**ORM2, Alpha-1-acid glycoprotein 2 in Homo sapiens**

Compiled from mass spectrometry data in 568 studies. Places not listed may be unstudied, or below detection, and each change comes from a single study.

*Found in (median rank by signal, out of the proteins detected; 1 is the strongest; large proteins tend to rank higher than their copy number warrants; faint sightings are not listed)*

bronchoalveolar lavage fluid (Homo sapiens with Severe acute respiratory syndrome coronavirus 2)	#24 of 720 (1 study)
amniotic fluid	#40 of 1700 (2 studies, 14 to 65)
IVF culture medium	#9 of 88 (1 study)
ovary	#46 of 2300 (1 study)
aqueous humor	#35 of 700 (7 studies, 14 to 84)
blood plasma (Homo sapiens with Severe acute respiratory syndrome coronavirus 2)	#24 of 290 (1 study)
kidney perfusate	#27 of 310 (1 study)
urine	#43 of 730 (15 studies, middle half 26 to 68)
dermal interstitial fluid	#59 of 1300 (1 study)
follicular fluid	#42 of 590 (2 studies, 35 to 50)
olfactory mucosa	#100 of 3300 (1 study)
cerebrospinal fluid	#52 of 650 (33 studies, middle half 37 to 79)
aortic valve	#130 of 3800 (1 study)
surgical drain fluid	#88 of 1700 (1 study)
mural thrombus	#90 of 1700 (1 study)
blood	#68 of 950 (3 studies, 34 to 1600)
wound fluid	#62 of 750 (1 study)
blood plasma	#42 of 320 (78 studies, middle half 27 to 60)
blood serum	#43 of 320 (35 studies, middle half 30 to 56)
seroma fluid	#35 of 210 (1 study)
jejunal mucosa	#200 of 6400 (1 study)
drain fluid	#97 of 1500 (1 study)
intestine	#120 of 2200 (1 study)
vitreous humor	#66 of 600 (4 studies, 27 to 200)
lymph node perfusate	#110 of 1500 (1 study)
lymph	#50 of 250 (1 study)
cerebrospinal fluid (Homo sapiens with Streptococcus pneumoniae)	#41 of 160 (1 study)
skull	#210 of 4200 (2 studies, 140 to 280)
gingival crevicular fluid	#100 of 880 (1 study)
tear fluid	#190 of 3000 (5 studies, 150 to 630)
skull bone marrow	#230 of 4300 (1 study)
tumor interstitial fluid	#140 of 1400 (2 studies, 130 to 140)
sonicate fluid	#160 of 1900 (2 studies, 100 to 210)
bronchoalveolar lavage fluid	#160 of 1800 (5 studies, 26 to 1700)
bile	#170 of 2000 (2 studies, 120 to 230)
thyroid gland	#260 of 4100 (2 studies, 160 to 360)
dental pulp	#130 of 870 (1 study)
exhaled breath condensate	#73 of 270 (1 study)
feces	#110 of 610 (1 study)
metastatic pancreatic ductal adenocarcinoma tumor	#380 of 7000 (1 study)
ocular surface	#190 of 1600 (1 study)
platelet-rich fibrin	#65 of 180 (1 study)
interventricular septum	#360 of 5400 (1 study)
synovial membrane	#410 of 7000 (1 study)
semen	#170 of 1300 (2 studies, 120 to 230)
vertebra	#380 of 5700 (1 study)
visceral adipose tissue	#250 of 2400 (2 studies, 190 to 300)
pelvis	#370 of 5400 (1 study)
pelvis bone marrow	#380 of 5500 (1 study)
head and neck squamous cell carcinoma tumor	#490 of 9200 (1 study)
trigeminal ganglion	#250 of 2300 (1 study)
seminal vesicle	#230 of 1800 (1 study)
pancreatic stroma	#390 of 5300 (1 study)
sputum	#170 of 960 (5 studies, 45 to 880)
left atrium	#390 of 5300 (1 study)
outer annulus fibrosus	#210 of 1500 (1 study)
subcutaneous adipose tissue	#350 of 3900 (3 studies)
thoracic aorta	#470 of 6800 (1 study)
cord blood plasma	#70 of 150 (1 study)
seminal plasma	#120 of 460 (2 studies, 86 to 160)
ovarian tumor	#500 of 7300 (3 studies, 250 to 2000)
breast	#300 of 2600 (5 studies, 130 to 840)
vertebra bone marrow	#430 of 5400 (1 study)
left ventricle	#440 of 5000 (5 studies, 240 to 720)
skeletal muscle interstitial fluid	#120 of 380 (1 study)
left ventricle myocardium	#320 of 2700 (3 studies, 320 to 390)
synovial fluid	#110 of 310 (3 studies, 44 to 120)
lymph node	#290 of 2000 (1 study)
colon mucosa	#380 of 3300 (3 studies, 220 to 2600)
paraganglioma	#400 of 3500 (1 study)
exhaled breath condensate (Homo sapiens with Mycobacterium tuberculosis)	#110 of 240 (1 study)
urinary bladder	#390 of 3100 (2 studies, 160 to 610)
mitral valve	#320 of 1900 (2 studies, 230 to 400)
abdominal aorta	#180 of 600 (1 study)
coronary artery	#220 of 880 (1 study)
saliva	#200 of 740 (13 studies, middle half 150 to 320)
cerebral thrombus	#180 of 530 (1 study)
skin	#420 of 2900 (13 studies, middle half 230 to 670)
muscle-tendon tissue	#430 of 3000 (1 study)
outer foreskin	#190 of 600 (1 study)
right ventricle myocardium	#410 of 2600 (1 study)
stratum corneum	#470 of 3500 (1 study)
oral squamous cell carcinoma	#540 of 4600 (1 study)
infrarenal aorta	#400 of 2300 (1 study)
pancreatic tumor	#600 of 5100 (4 studies, 390 to 930)
lung tumor	#640 of 5700 (4 studies, 330 to 2300)
carotid atherosclerotic plaque	#480 of 3000 (2 studies, 450 to 510)
right atrium	#630 of 5200 (2 studies, 460 to 810)
mammary gland	#270 of 950 (1 study)
inner foreskin	#220 of 580 (1 study)
colorectal tumor	#570 of 4000 (5 studies, 290 to 1500)
primary hepatocytes	#630 of 4900 (3 studies, 300 to 1600)
nasal secretions	#340 of 1400 (1 study)
uterine fluid	#450 of 2400 (1 study)
tonsil	#430 of 2200 (1 study)
glomeruli	#590 of 3800 (2 studies, 470 to 710)
liver metastasis	#800 of 7000 (1 study)
cardiac microtissue	#580 of 3300 (1 study)
thrombus	#430 of 1800 (2 studies, 59 to 800)
anus	#530 of 2600 (1 study)
nasal mucosa	#670 of 4000 (1 study)
type 2 skeletal muscle fibers	#480 of 1900 (1 study)
vertebral bone marrow	#300 of 760 (1 study)
colon	#720 of 4400 (5 studies, 390 to 1700)
skeletal muscle	#520 of 2200 (15 studies, middle half 360 to 670)
thyroid	#500 of 1900 (3 studies, 250 to 880)
dermis	#540 of 2300 (3 studies, 530 to 770)
colon submucosa/wall	#630 of 3000 (1 study)
breast milk	#250 of 460 (1 study)
occipital artery	#760 of 4200 (1 study)
lung adenocarcinoma	#840 of 4800 (2 studies, 650 to 1000)
temporal artery	#780 of 4200 (1 study)
heart	#810 of 4200 (3 studies, 540 to 2000)
placenta	#560 of 2000 (2 studies, 430 to 680)
carotid artery	#580 of 2200 (1 study)
uterosacral ligament	#380 of 870 (1 study)
appendix	#590 of 2000 (1 study)
adrenal gland	#1100 of 6300 (3 studies, 490 to 1100)
type 1 skeletal muscle fibers	#590 of 1900 (1 study)
liver	#930 of 4700 (19 studies, middle half 680 to 1200)
left atrial appendage	#630 of 2200 (1 study)
platelets	#760 of 3100 (3 studies, 650 to 1700)
saliva (microbial community with Homo sapiens)	#460 of 1100 (1 study)
ECRF24 cells	#780 of 3300 (1 study)
lung	#880 of 4000 (8 studies, middle half 300 to 1800)
melanoma tumor	#730 of 2700 (1 study)
heart left ventricle	#920 of 4300 (4 studies, 660 to 1300)
kidney tubulointerstitium	#1200 of 6800 (1 study)
myocardium	#780 of 2800 (1 study)
NP/inner annulus fibrosus	#470 of 990 (1 study)
gingiva	#620 of 1400 (1 study)
oocytes	#740 of 1900 (1 study)
ileum	#1100 of 3500 (1 study)
esophagus	#1400 of 5800 (3 studies, 960 to 2400)
prostate	#910 of 2500 (4 studies, 140 to 2500)
colorectal adenoma	#1300 of 5200 (2 studies, 1200 to 1400)
meninges	#970 of 2800 (2 studies, 840 to 1100)
medulloblastoma	#1600 of 7700 (2 studies, 780 to 2500)
bile duct	#980 of 2800 (2 studies, 390 to 1600)
high-grade glioma	#1100 of 3500 (2 studies, 960 to 1200)
skeletal muscle fibers	#910 of 2200 (7 studies, 310 to 1300)
blood neutrophils	#1200 of 3800 (9 studies, middle half 580 to 1300)
kidney	#1000 of 2500 (5 studies, 280 to 1500)
hepatocyte spheroids	#1200 of 3200 (3 studies, 480 to 1800)
pleura	#1600 of 5500 (1 study)
amnion	#1100 of 2100 (1 study)
glomerulus	#850 of 1400 (2 studies, 640 to 1100)
adrenal medulla	#1100 of 2400 (1 study)
brainstem	#1500 of 4000 (1 study)
pancreas	#1600 of 4500 (5 studies, 1100 to 3000)
hepatocytes	#1400 of 3500 (7 studies, 1100 to 1600)
melanoma	#1900 of 6100 (2 studies, 1000 to 2700)
prefrontal cortex	#980 of 1600 (1 study)
soleus muscle	#1700 of 4700 (2 studies, 1400 to 1900)
brain	#1900 of 5700 (2 studies, 1200 to 2500)
craniopharyngioma	#1800 of 5300 (1 study)
blood platelets	#1600 of 4100 (1 study)
kidney cortex	#1800 of 4600 (2 studies, 1500 to 2100)
dorsolateral prefrontal cortex	#1400 of 2800 (1 study)
ovarian carcinoma	#1800 of 4400 (1 study)
rectal cancer	#1700 of 4000 (1 study)
medulloblastoma tumor	#2500 of 8300 (1 study)
femoral artery	#1700 of 3600 (1 study)
parietal cortex	#1700 of 3700 (1 study)
ascending colon	#1400 of 2300 (1 study)
epidermis	#1400 of 2400 (2 studies, 1400 to 1500)
white matter	#2200 of 5200 (2 studies, 1900 to 2500)
premotor cortex	#1900 of 3700 (1 study)
induced regulatory T cells	#1900 of 3500 (1 study)
breast tumor	#1900 of 3500 (4 studies, 690 to 2700)
sperm	#1600 of 2600 (3 studies, 1100 to 5700)
AML cells	#2500 of 6000 (1 study)
exocrine pancreas parenchyma	#1600 of 2500 (1 study)
dental plaque (microbial community with Homo sapiens)	#1600 of 2500 (1 study)
monocytes	#1800 of 3000 (1 study)
olfactory bulb	#1900 of 3000 (2 studies, 1800 to 1900)
pancreatic islets	#2500 of 5200 (2 studies, 200 to 4800)
cerebral cortex	#2600 of 5600 (3 studies, 2600 to 2900)
fibroblastic foci	#1800 of 2700 (1 study)
temporal lobe	#2200 of 3800 (1 study)
CA1 region of hippocampus	#2600 of 5300 (1 study)
monocyte-derived macrophages	#2700 of 5100 (2 studies, 2300 to 3000)
hippocampus	#2500 of 4100 (2 studies, 2400 to 2500)
peripheral blood mononuclear cells	#3200 of 6500 (2 studies, 2300 to 4000)
liver spheroids	#3100 of 5900 (1 study)
cerebellum	#2600 of 3800 (2 studies, 2500 to 2600)
substantia nigra	#3000 of 5200 (1 study)
monocyte-derived mature dendritic cells (Homo sapiens with Human alphaherpesvirus 1)	#2700 of 3900 (1 study)
anterior lens capsule	#3200 of 5500 (1 study)
HepG2 cells	#4000 of 8200 (7 studies, 1900 to 5200)
granulosa cells	#3400 of 5700 (1 study)
mobilized peripheral blood CD34+ cells	#4300 of 8300 (1 study)
exocrine pancreas	#4000 of 6700 (1 study)
naive T cells	#3700 of 5400 (1 study)
Huh7 cells (Homo sapiens with Severe acute respiratory syndrome coronavirus 2)	#4500 of 7600 (1 study)
pancreatic neuroendocrine neoplasm	#4400 of 7000 (1 study)
Huh7 cells	#4800 of 8200 (5 studies, 4100 to 7500)
tumor	#4300 of 6200 (1 study)

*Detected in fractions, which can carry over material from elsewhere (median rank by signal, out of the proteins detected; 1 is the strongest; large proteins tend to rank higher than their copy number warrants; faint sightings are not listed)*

blood plasma, perchloric acid-soluble fraction	#7 of 660 (1 study)
HepaRG cells, culture medium	#13 of 260 (1 study)
cerebrospinal fluid, extracellular vesicles	#62 of 1300 (1 study)
primary hepatocytes, culture medium	#59 of 870 (1 study)
primary NK cells, extracellular vesicles	#85 of 1700 (1 study)
bronchoalveolar lavage fluid, depleted of abundant proteins	#97 of 1700 (1 study)
ascites, soluble fraction	#47 of 380 (1 study)
lung, soluble fraction	#150 of 2300 (1 study)
ascites, depleted of abundant proteins	#67 of 420 (1 study)
blood plasma, extracellular vesicles	#96 of 810 (11 studies, middle half 47 to 200)
blood serum, depleted of abundant proteins	#72 of 440 (15 studies, middle half 46 to 88)
blood plasma, depleted of abundant proteins	#86 of 580 (29 studies, middle half 54 to 120)
leukocyte- and platelet-rich fibrin, culture medium	#180 of 900 (1 study)
ascites, extracellular vesicles	#240 of 1600 (2 studies, 180 to 290)
skin, cellular extract	#230 of 1500 (1 study)
HepG2 cells, culture medium	#240 of 1100 (1 study)
hemodialysis filter membrane eluate, eluate	#240 of 1000 (1 study)
platelets, secretome	#320 of 1900 (1 study)
gastric mucus, mucus	#270 of 970 (1 study)
liver, RIPA-soluble fraction	#440 of 2200 (1 study)
retina, lysis buffer extract	#650 of 4400 (1 study)
mesenchymal stromal cells, extracellular vesicles	#560 of 2200 (1 study)
iPSC-derived cardiac fibroblast matrix, decellularized extracellular matrix	#1000 of 5700 (1 study)
hippocampus, lysis buffer extract	#1200 of 4300 (1 study)

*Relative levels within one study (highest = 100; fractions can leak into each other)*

hepatocytes 100, Kupffer cells 3
white adipose tissue 100, stromal vascular fraction 15, adipocytes 12
HepG2 cells 100, HuH-1 cells 26, HuH-6 cells 17, Huh7 cells 14, down to Hep3B cells 6
HepG2 cells 100, HuH-1 cells 26, Huh-6 cells 17, Huh7 cells 14, down to Hep3B cells 6
fractions of blood plasma: whole 100, extracellular vesicles 71, depleted of abundant proteins 6
dermal interstitial fluid 100, blood plasma 55, red blood cells 2

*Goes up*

HSL siRNA knockdown vs control GFP siRNA, in conditioned medium of human adipocytes differentiated in culture from adipose-derived stem cells: 3.5x (n=8)
term vs second trimester gestation, in extracellular vesicles isolated from human amniotic fluid: 2.8x (n=6)
Alzheimer's disease vs healthy controls, in extracellular vesicles enriched by ultracentrifugation from blood plasma of older adults: 7.7x (n=9)
COVID-19 pneumonia vs healthy donors, in Top14 abundant-protein-depleted blood plasma from adult humans: 4.6x (n=10)
bacterial infection vs viral infection, in blood plasma of children, depleted of 12 abundant proteins: 1.6x (n=38)
MIS-C acute stage vs febrile viral infection, in blood plasma of children: 1.7x (n=16)
COVID-19 patients vs healthy controls, in high-abundance-protein-depleted serum from adult humans: 1.8x (n=7)
3 months postpartum vs third trimester of pregnancy, in serum from mothers in a mother-infant cohort: 1.7x (n=22)
0.1% blood spike-in vs no blood, in cerebrospinal fluid from human donors: 1.6x (n=4)
orthochromatic stage vs polychromatophilic stage, in FACS-sorted erythroid cells from in vitro differentiation of human CD34+ hematopoietic stem and progenitor cells: 1.8x (n=4)
lesional psoriasis skin vs healthy control skin, in laser-microdissected inner epidermis (excluding stratum corneum) of human skin biopsies: 2.7x (n=8)
IFN-γ (48 h) vs no IFN-γ, both with negative control siRNA, in human NCI-H1944 lung adenocarcinoma cells: 1.6x (n=3)
acinar cell carcinoma vs normal, in formalin-fixed paraffin-embedded pancreas tissue from people: 1.7x (n=9)
pancreatic ductal adenocarcinoma vs normal, in formalin-fixed paraffin-embedded pancreas tissue from people: 2.9x (n=9)
CKD stage 3 vs healthy controls, in urine of adult people: 5.4x (n=6)
recipients 4 weeks after transplantation vs donors before transplantation, in urine of people in living kidney transplantation: 5.5x (n=23)
recipients 1 year after transplantation vs donors before transplantation, in urine of people in living kidney transplantation: 5.3x (n=4)
reconditioning with whole blood vs decellularized, in tissue-engineered human veins: 6.3x (n=15)

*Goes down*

MIS-C fully recovered vs MIS-C acute stage, in blood plasma of children: 2.4x (n=8)
7 days storage vs immediate processing, citrate tube, in large extracellular vesicles isolated from blood plasma of healthy adults: 3.3x (n=3)
preterm vs term birth, on day 1 of life, in circulating extracellular vesicles from blood plasma of preterm neonates vs circulating extracellular vesicles from blood plasma of term neonates: 2.8x (n=5)
4 months after COVID-19 vs acute phase, in serum from human adults depleted of abundant proteins: 12x (n=16)
triple-negative breast tumor vs matched adjacent non-tumor tissue, in surgically resected breast tissue from patients with triple-negative breast cancer: 5.1x (n=9)
hESC-macrophage engraftment vs no macrophages, day 3, in engineered cardiac microtissues from human embryonic stem cell-derived cardiomyocytes and fibroblasts: 1.7x (n=7)
primary colorectal cancer tumour vs normal colon tissue, in formalin-fixed paraffin-embedded tissue from colorectal cancer patients: 2x (n=16)
colorectal cancer tumor vs adjacent normal tissue, in colon tissue from colorectal cancer patients: 2.5x (n=45)
colorectal adenocarcinoma vs matched benign colonic mucosa, in colorectal adenocarcinoma tissue of colorectal cancer patients vs colonic mucosa of colorectal cancer patients: 1.9x (n=15)
PNPLA3-I148M vs wild-type PNPLA3, in human Hep3B hepatoma cells with endogenous PNPLA3 (HiBiT-tagged): 1.6x (n=8)
PNPLA3-I148M vs wild-type PNPLA3, both treated with oleic acid for 16 h, in human Hep3B hepatoma cells with endogenous PNPLA3 (HiBiT-tagged): 1.5x (n=8)
5 µM tebufenpyrad (24 h) vs DMSO solvent control, in culture medium of differentiated human HepaRG cells: 1.9x (n=3)
10 µM tebufenpyrad (24 h) vs DMSO solvent control, in culture medium of differentiated human HepaRG cells: 5.5x (n=3)
10 µM tebufenpyrad vs DMSO solvent control, 4 h, in culture medium of differentiated human HepaRG cells: 2.5x (n=3)
10 µM tebufenpyrad vs DMSO solvent control, 8 h, in culture medium of differentiated human HepaRG cells: 1.9x (n=3)
10 µM tebufenpyrad vs DMSO solvent control, 24 h, in culture medium of differentiated human HepaRG cells: 4.4x (n=3)
serum-free substitute vs fetal bovine serum at seeding, 1 week culture, in 3D spheroids of primary human hepatocytes: 1.7x (n=4)
5 uM alpha-amanitin (24 h) vs DMSO control, in secretome (conditioned medium) of human Huh-7 cells: 1.7x (n=2)
Zika virus infection vs mock, in empty-vector control cells, in human Huh7.5 hepatoma cells transduced with lentivirus: quantified only in control mock (n=4)
lung tumor vs normal tumor-adjacent tissue, in lung tissue of non-small cell lung cancer patients: 1.7x (n=25)
extracellular ORF8 (48 h) vs mock, in human monocyte-derived M1 macrophages (M-CSF differentiated, then LPS and IFN-γ for 2 days): 6.5x (n=3)
IFN-γ (24 h) vs no IFN-γ, both with PTP4A1 siRNA, in human NCI-H1944 lung adenocarcinoma cells: 1.5x (n=3)
2 days after wounding vs 1 day after wounding, in full-thickness skin biopsies from leg wounds of healthy older adults: 1.5x (n=14)
abrocitinib 4 weeks vs before treatment, lesional skin, in skin tape strips from adults with moderate-to-severe atopic dermatitis, abrocitinib arm: 3.5x (n=11)
two years after bariatric surgery vs before surgery, in urine of adults with obesity: 5.1x (n=16)

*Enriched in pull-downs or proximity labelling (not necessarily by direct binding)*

probe-labelled vs no-probe control, in normal tumor-adjacent tissue, in normal tumor-adjacent lung tissue of non-small cell lung cancer patients: quantified only in NTA probe (n=10)
probe-labelled vs no-probe control, in tumor tissue, in lung tumor tissue of non-small cell lung cancer patients: quantified only in Tumor probe (n=10)

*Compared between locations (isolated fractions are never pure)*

anion exchange late peak vs protein extract, in guanidine-HCl extracts of thoracic aortic aneurysm tissue from patients: 9.3x lower (n=3)
anion exchange early peak vs protein extract, in guanidine-HCl extracts of thoracic aortic aneurysm tissue from patients: 8x lower (n=3)
heparin cation exchange peak vs protein extract, in guanidine-HCl extracts of thoracic aortic aneurysm tissue from patients: 22x lower (n=4)
EV-rich SEC fraction vs bulk protein SEC fraction, in Homo sapiens ascites: 8.4x lower (n=12)
density fraction 4 (endo-lysosomal-enriched EVs) vs fraction 1 (plasma membrane-enriched EVs), in extracellular vesicles isolated by density gradient from postmortem brain tissue of individuals with Alzheimer's disease: 3.1x lower (n=8)
immune-enriched vs tumor-enriched cellular neighborhood, in archival FFPE triple-negative breast cancer tissue, laser-microdissected cellular neighborhoods: 5.5x higher (n=4)
isolated cerebral vessels vs bulk cortical tissue, in cortical brain tissue of healthy adult humans: 3x lower (n=4)
extracellular vesicles vs input CSF, in Homo sapiens cerebrospinal fluid: 4.9x lower (n=2, technical repeats)
dermal interstitial fluid vs blood plasma, in Homo sapiens: 2x higher (n=5)
hepatic stellate cells vs hepatocytes, in Homo sapiens: quantified only in Hepatocytes (n=3)
HepG2 cells vs PH5CH hepatocytes, in Homo sapiens: quantified only in HepG2 (n=3)
left atrium vs left ventricle, in human heart tissue biopsies from patients undergoing mitral valve surgery: 2.5x higher (n=3)
liver sinusoidal endothelial cells vs hepatocytes, in Homo sapiens: quantified only in Hepatocytes (n=3)
red blood cells vs dermal interstitial fluid, in Homo sapiens: 83x lower (n=5)
subacromial bursa vs supraspinatus tendon, in Homo sapiens: 3.3x lower (n=7)
whole adipose tissue vs stromal vascular fraction, in Homo sapiens: 5.2x higher (n=7)